**Dihydrodiol dehydrogenase (DHDH), Chlorocebus sabaeus**

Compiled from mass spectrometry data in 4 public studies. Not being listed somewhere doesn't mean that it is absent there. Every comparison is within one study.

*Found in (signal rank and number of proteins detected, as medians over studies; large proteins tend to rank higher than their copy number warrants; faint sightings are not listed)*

* Vero E6 cells — #3000 of 5100 (2 studies, 2700 to 3200)
* Vero E6 cells (Chlorocebus sabaeus with Severe acute respiratory syndrome coronavirus 2) — #2800 of 4400 (3 studies, 2200 to 3300)
* COS-7 cells — #4700 of 7900 (1 study)